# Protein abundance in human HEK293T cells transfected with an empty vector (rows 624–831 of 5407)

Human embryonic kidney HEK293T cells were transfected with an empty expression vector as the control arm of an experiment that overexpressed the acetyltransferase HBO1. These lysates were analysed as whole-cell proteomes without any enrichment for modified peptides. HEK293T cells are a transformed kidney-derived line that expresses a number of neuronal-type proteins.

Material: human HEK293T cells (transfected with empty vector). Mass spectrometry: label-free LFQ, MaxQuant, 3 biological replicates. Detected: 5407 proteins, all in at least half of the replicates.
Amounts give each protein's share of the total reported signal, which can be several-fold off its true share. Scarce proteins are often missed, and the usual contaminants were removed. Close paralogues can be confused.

• 26S proteasome regulatory subunit 4 (PSMC1): 0.034%
• Eukaryotic translation initiation factor 3 subunit D (EIF3D): 0.034%
• Eukaryotic translation initiation factor 4E (EIF4E): 0.034%
• Serine/arginine repetitive matrix protein 2 (SRRM2): 0.034%
• Adenine phosphoribosyltransferase (APRT): 0.034%
• Emerin (EMD): 0.034%
• Importin-9 (IPO9): 0.034%
• Splicing factor 3B subunit 5 (SF3B5): 0.034%
• Staphylococcal nuclease domain-containing protein 1 (SND1): 0.034%
• Ubiquitin-associated protein 2-like (UBAP2L): 0.034%
• Ras-related protein Rab-1B (RAB1B): 0.034%
• 26S proteasome non-ATPase regulatory subunit 11 (PSMD11): 0.034%
• Glutamate dehydrogenase 1, mitochondrial (GLUD1/GLUD2): 0.034%
• Membrane-associated progesterone receptor component 2 (PGRMC2): 0.034%
• Coronin-1C (CORO1C): 0.034%
• Nucleolar protein 58 (NOP58): 0.034%
• Serine/arginine-rich splicing factor 4 (SRSF4): 0.034%
• 4-trimethylaminobutyraldehyde dehydrogenase (ALDH9A1): 0.033%
• Kinesin-like protein KIF21A (KIF21A): 0.033%
• ATP synthase F(1) complex subunit delta, mitochondrial (ATP5F1D): 0.033%
• Protein 4.1 (EPB41): 0.033%
• 6-phosphogluconate dehydrogenase, decarboxylating (PGD): 0.033%
• PEST proteolytic signal-containing nuclear protein (PCNP): 0.033%
• Scaffold attachment factor B1 (SAFB): 0.033%
• Sterol carrier protein 2 (SCP2): 0.033%
• ATP-dependent RNA helicase DHX15 (DHX15): 0.033%
• Peptidyl-prolyl cis-trans isomerase NIMA-interacting 4 (PIN4): 0.033%
• Methionine--tRNA ligase, cytoplasmic (MARS1): 0.033%
• Eukaryotic translation initiation factor 3 subunit J (EIF3J): 0.033%
• Serine/threonine-protein phosphatase 4 regulatory subunit 3A (PPP4R3A): 0.033%
• Splicing factor 3B subunit 2 (SF3B2): 0.033%
• Delta-1-pyrroline-5-carboxylate synthase (ALDH18A1): 0.033%
• Flap endonuclease 1 (FEN1): 0.033%
• Thioredoxin domain-containing protein 17 (TXNDC17): 0.033%
• TAR DNA-binding protein 43 (TARDBP): 0.033%
• Poly(U)-binding-splicing factor PUF60 (PUF60): 0.033%
• Transmembrane emp24 domain-containing protein 9 (TMED9): 0.033%
• Isoleucine--tRNA ligase, cytoplasmic (IARS1): 0.032%
• Ras-related protein Rab-14 (RAB14): 0.032%
• RRP12-like protein (RRP12): 0.032%
• Enoyl-CoA delta isomerase 1, mitochondrial (ECI1): 0.032%
• Chromobox protein homolog 5 (CBX5): 0.032%
• Non-histone chromosomal protein HMG-14 (HMGN1): 0.032%
• U1 small nuclear ribonucleoprotein 70 kDa (SNRNP70): 0.032%
• Leucine--tRNA ligase, cytoplasmic (LARS1): 0.032%
• Costars family protein ABRACL (ABRACL): 0.032%
• Importin subunit alpha-3 (KPNA4): 0.032%
• Serine/threonine-protein phosphatase 2A catalytic subunit alpha isoform (PPP2CA): 0.032%
• Proteasome subunit alpha type-4 (PSMA4): 0.032%
• ATP synthase F(1) complex subunit gamma, mitochondrial (ATP5F1C): 0.032%
• Tubulin--tyrosine ligase-like protein 12 (TTLL12): 0.032%
• Sarcoplasmic/endoplasmic reticulum calcium ATPase 2 (ATP2A2): 0.032%
• RNA ligase 1 (RLIG1): 0.032%
• Cleavage and polyadenylation specificity factor subunit 6 (CPSF6): 0.032%
• Actin-related protein 2/3 complex subunit 4 (ARPC4): 0.032%
• Programmed cell death 6-interacting protein (PDCD6IP): 0.032%
• ATP-dependent RNA helicase DDX18 (DDX18): 0.031%
• Ribosomal protein eL22-like (RPL22L1): 0.031%
• NADH-cytochrome b5 reductase 3 (CYB5R3): 0.031%
• Sodium/potassium-transporting ATPase subunit beta-3 (ATP1B3): 0.031%
• 26S proteasome non-ATPase regulatory subunit 2 (PSMD2): 0.031%
• Cytochrome c oxidase subunit 3 (MT-CO3): 0.031%
• U2 small nuclear ribonucleoprotein B'' (SNRPB2): 0.031%
• Cleavage and polyadenylation specificity factor subunit 5 (NUDT21): 0.031%
• Caprin-1 (CAPRIN1): 0.031%
• GrpE protein homolog 1, mitochondrial (GRPEL1): 0.031%
• Phosphoglucomutase-1 (PGM1): 0.031%
• ATP synthase peripheral stalk subunit F6, mitochondrial (ATP5PF): 0.031%
• H/ACA ribonucleoprotein complex subunit DKC1 (DKC1): 0.031%
• Adenylosuccinate lyase (ADSL): 0.031%
• Tryptophan--tRNA ligase, cytoplasmic (WARS1): 0.031%
• Arginine--tRNA ligase, cytoplasmic (RARS1): 0.031%
• ATP-dependent RNA helicase DDX39A (DDX39A): 0.031%
• Exportin-6 (XPO6): 0.031%
• Aconitate hydratase, mitochondrial (ACO2): 0.031%
• Eukaryotic translation initiation factor 1b (EIF1B): 0.03%
• Microtubule-associated protein 4 (MAP4): 0.03%
• Leucine-rich repeat-containing protein 59 (LRRC59): 0.03%
• Aminoacyl tRNA synthase complex-interacting multifunctional protein 1 (AIMP1): 0.03%
• Peroxiredoxin-5, mitochondrial (PRDX5): 0.03%
• Pyrroline-5-carboxylate reductase 2 (PYCR2): 0.03%
• ATP-dependent RNA helicase DDX1 (DDX1): 0.03%
• Cytochrome c1, heme protein, mitochondrial (CYC1): 0.03%
• Coatomer subunit delta (ARCN1): 0.03%
• Protein canopy homolog 2 (CNPY2): 0.03%
• ATP-binding cassette sub-family E member 1 (ABCE1): 0.03%
• Cytochrome b-c1 complex subunit 6, mitochondrial (UQCRH): 0.03%
• Electron transfer flavoprotein subunit beta (ETFB): 0.03%
• Platelet-activating factor acetylhydrolase IB subunit beta (PAFAH1B1): 0.03%
• Coatomer subunit beta (COPB1): 0.03%
• PDZ and LIM domain protein 1 (PDLIM1): 0.03%
• HEAT repeat-containing protein 1 (HEATR1): 0.03%
• Phosphoribosylformylglycinamidine synthase (PFAS): 0.03%
• Structural maintenance of chromosomes protein 1A (SMC1A): 0.03%
• Asparagine synthetase [glutamine-hydrolyzing] (ASNS): 0.03%
• Structural maintenance of chromosomes protein 4 (SMC4): 0.03%
• Integrator complex subunit 7 (INTS7): 0.03%
• Proteasome subunit beta type-3 (PSMB3): 0.029%
• Chromobox protein homolog 1 (CBX1): 0.029%
• Eukaryotic translation initiation factor 3 subunit E (EIF3E): 0.029%
• 3'(2'),5'-bisphosphate nucleotidase 1 (BPNT1): 0.029%
• Myeloid-derived growth factor (MYDGF): 0.029%
• BRCA2 and CDKN1A-interacting protein (BCCIP): 0.029%
• DnaJ homolog subfamily A member 2 (DNAJA2): 0.029%
• Reticulon-3 (RTN3): 0.029%
• Vacuolar protein sorting-associated protein 35 (VPS35): 0.029%
• Coatomer subunit alpha (COPA): 0.029%
• Hypoxia up-regulated protein 1 (HYOU1): 0.029%
• Malignant T-cell-amplified sequence 1 (MCTS1): 0.029%
• Cytoplasmic dynein 1 heavy chain 1 (DYNC1H1): 0.029%
• U3 small nucleolar RNA-associated protein 4 homolog (UTP4): 0.029%
• Cytoskeleton-associated protein 4 (CKAP4): 0.029%
• Band 4.1-like protein 2 (EPB41L2): 0.029%
• Ubiquitin thioesterase OTUB1 (OTUB1): 0.029%
• Protein FAM98B (FAM98B): 0.029%
• Neutral amino acid transporter B(0) (SLC1A5): 0.029%
• Ribonuclease inhibitor (RNH1): 0.029%
• Histone acetyltransferase type B catalytic subunit (HAT1): 0.028%
• Septin-7 (SEPTIN7): 0.028%
• DNA topoisomerase 1 (TOP1): 0.028%
• Asparagine--tRNA ligase, cytoplasmic (NARS1): 0.028%
• Ubiquilin-1 (UBQLN1): 0.028%
• Heterogeneous nuclear ribonucleoprotein H2 (HNRNPH2): 0.028%
• Histone deacetylase 1 (HDAC1): 0.028%
• Phenylalanine--tRNA ligase beta subunit (FARSB): 0.028%
• Charged multivesicular body protein 4b (CHMP4B): 0.028%
• Y-box-binding protein 3 (YBX3): 0.028%
• U6 snRNA-associated Sm-like protein LSm2 (LSM2): 0.028%
• Dual specificity mitogen-activated protein kinase kinase 2 (MAP2K2): 0.028%
• Inorganic pyrophosphatase 2, mitochondrial (PPA2): 0.028%
• S-phase kinase-associated protein 1 (SKP1): 0.028%
• Hydroxyacyl-coenzyme A dehydrogenase, mitochondrial (HADH): 0.028%
• PC4 and SFRS1-interacting protein (PSIP1): 0.028%
• U6 snRNA-associated Sm-like protein LSm4 (LSM4): 0.028%
• N-alpha-acetyltransferase 15, NatA auxiliary subunit (NAA15): 0.028%
• 28S rRNA (cytosine(4447)-C(5))-methyltransferase (NOP2): 0.028%
• Polyadenylate-binding protein 2 (PABPN1): 0.028%
• Bromodomain-containing protein 2 (BRD2): 0.028%
• Ras-related protein Rap-1b (RAP1B/RAP1BL): 0.028%
• Cytoplasmic FMR1-interacting protein 1 (CYFIP1): 0.028%
• Septin-2 (SEPTIN2): 0.028%
• Ras-related protein Rab-2A (RAB2A): 0.028%
• Eukaryotic translation initiation factor 5B (EIF5B): 0.028%
• ADP-sugar pyrophosphatase (NUDT5): 0.028%
• E3 ubiquitin-protein ligase CHIP (STUB1): 0.028%
• La-related protein 1 (LARP1): 0.027%
• DnaJ homolog subfamily A member 1 (DNAJA1): 0.027%
• Cystathionine beta-synthase (CBS): 0.027%
• 26S proteasome regulatory subunit 10B (PSMC6): 0.027%
• Coatomer subunit gamma-1 (COPG1): 0.027%
• Serrate RNA effector molecule homolog (SRRT): 0.027%
• DNA topoisomerase 2-alpha (TOP2A): 0.027%
• MICOS complex subunit MIC60 (IMMT): 0.027%
• Low molecular weight phosphotyrosine protein phosphatase (ACP1): 0.027%
• ATP-binding cassette sub-family F member 1 (ABCF1): 0.027%
• Alcohol dehydrogenase class-3 (ADH5): 0.027%
• 26S proteasome non-ATPase regulatory subunit 7 (PSMD7): 0.027%
• Actin-related protein 2 (ACTR2): 0.027%
• Eukaryotic translation initiation factor 3 subunit L (EIF3L): 0.027%
• Ras GTPase-activating protein-binding protein 2 (G3BP2): 0.027%
• Lamin-B2 (LMNB2): 0.027%
• Protein SGT1 homolog (SUGT1): 0.027%
• Ras-related C3 botulinum toxin substrate 1 (RAC1): 0.027%
• Aminopeptidase B (RNPEP): 0.027%
• 26S proteasome non-ATPase regulatory subunit 6 (PSMD6): 0.027%
• Cytosol aminopeptidase (LAP3): 0.027%
• Transcription factor BTF3 homolog 4 (BTF3L4): 0.027%
• Importin subunit alpha-5 (KPNA1): 0.027%
• Adenylosuccinate synthetase isozyme 2 (ADSS2): 0.027%
• Chloride intracellular channel protein 4 (CLIC4): 0.027%
• Aspartate aminotransferase, cytoplasmic (GOT1): 0.027%
• Peptidyl-prolyl cis-trans isomerase F, mitochondrial (PPIF): 0.026%
• 26S proteasome non-ATPase regulatory subunit 12 (PSMD12): 0.026%
• Small ubiquitin-related modifier 1 (SUMO1): 0.026%
• Probable ATP-dependent RNA helicase DDX6 (DDX6): 0.026%
• Translocon-associated protein subunit alpha (SSR1): 0.026%
• Cytochrome b5 type B (CYB5B): 0.026%
• Calponin-3 (CNN3): 0.026%
• Tubulin-folding cofactor B (TBCB): 0.026%
• N-alpha-acetyltransferase 10 (NAA10): 0.026%
• Metaxin-1 (MTX1): 0.026%
• Tumor necrosis factor alpha-induced protein 8 (TNFAIP8): 0.026%
• cAMP-dependent protein kinase type II-alpha regulatory subunit (PRKAR2A): 0.026%
• Apoptosis-stimulating of p53 protein 2 (TP53BP2): 0.026%
• Protein ecdysoneless homolog (ECD): 0.026%
• Cyclin-dependent kinase 1 (CDK1): 0.026%
• Protein enabled homolog (ENAH): 0.026%
• Delta(14)-sterol reductase LBR (LBR): 0.026%
• Glutamate-rich WD repeat-containing protein 1 (GRWD1): 0.026%
• Ribosomal protein eS27-like (RPS27L): 0.026%
• Spermidine synthase (SRM): 0.026%
• Protein LSM12 (LSM12): 0.026%
• Enhancer of mRNA-decapping protein 4 (EDC4): 0.025%
• Methionine aminopeptidase 2 (METAP2): 0.025%
• SRA stem-loop-interacting RNA-binding protein, mitochondrial (SLIRP): 0.025%
• Dihydrolipoyllysine-residue acetyltransferase component of pyruvate dehydrogenase complex, mitochondrial (DLAT): 0.025%
• Proteasome activator complex subunit 3 (PSME3): 0.025%
• Leucine-rich PPR motif-containing protein, mitochondrial (LRPPRC): 0.025%
• Early endosome antigen 1 (EEA1): 0.025%
• Superoxide dismutase [Mn], mitochondrial (SOD2): 0.025%
• Guanine nucleotide-binding protein-like 3 (GNL3): 0.025%
• Cytochrome b-c1 complex subunit Rieske, mitochondrial (UQCRFS1/UQCRFS1P1): 0.025%
• Glutathione S-transferase LANCL1 (LANCL1): 0.025%
• Mitotic spindle assembly checkpoint protein MAD2A (MAD2L1): 0.025%
• 26S proteasome regulatory subunit 6B (PSMC4): 0.025%
• Myb-binding protein 1A (MYBBP1A): 0.025%
• Ubiquitin-like protein NEDD8 (NEDD8): 0.025%
• Protein PRRC2C (PRRC2C): 0.025%